Title: Amyloid-beta A4 protein (APP) in Gallus gallus [E1C440]

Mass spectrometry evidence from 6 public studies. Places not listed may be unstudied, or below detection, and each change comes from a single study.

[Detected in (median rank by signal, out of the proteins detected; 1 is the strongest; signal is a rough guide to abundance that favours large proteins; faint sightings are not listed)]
  brain  no. 790 of 6300 (1 study)
  blood plasma  no. 390 of 660 (1 study)
  bursa of Fabricius (Gallus gallus with Reticuloendotheliosis virus)  no. 2200 of 5600 (1 study)
  midbrain  no. 2500 of 5800 (1 study)
  chondrogenic micromass culture  no. 2600 of 5900 (1 study)

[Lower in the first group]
  chondrogenic micromass cultures from chicken embryonic limb bud chondroprogenitor cells | day 15 vs day 1 of chondrogenic culture | 1.8× (n=3)
  chondrogenic micromass cultures from chicken embryonic limb bud chondroprogenitor cells | day 6 vs day 1 of chondrogenic culture | 1.6× (n=3)

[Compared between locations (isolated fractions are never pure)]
  Gallus gallus embryo cells | migrasomes (collagen) vs cell body | 2× higher (n=3)
  Gallus gallus embryo cells | migrasomes (trypsin) vs cell body | 1.8× higher (n=2)